# Sus scrofa CCNYL1, Cyclin Y like 1

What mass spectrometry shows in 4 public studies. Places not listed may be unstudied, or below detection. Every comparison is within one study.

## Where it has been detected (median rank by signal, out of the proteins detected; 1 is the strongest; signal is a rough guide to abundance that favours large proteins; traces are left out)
  endometrium; no. 2500 of 5100 (1 study)
  pancreatic ductal organoids; no. 3700 of 8300 (1 study)
  pancreas; no. 3900 of 6500 (2 studies)